## ADAM metallopeptidase domain 10 (ADAM10), Chlorocebus sabaeus [A0A0D9RHS5]

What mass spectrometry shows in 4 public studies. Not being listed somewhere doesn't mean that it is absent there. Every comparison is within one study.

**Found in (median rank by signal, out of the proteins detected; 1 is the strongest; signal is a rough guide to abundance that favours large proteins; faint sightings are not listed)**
COS-7 cells	rank 1600 of 7900 (1 study)
Vero E6 cells	rank 2300 of 5100 (2 studies, 2000 to 2500)
Vero E6 cells (Chlorocebus sabaeus with Severe acute respiratory syndrome coronavirus 2)	rank 2600 of 4400 (3 studies, 2100 to 2600)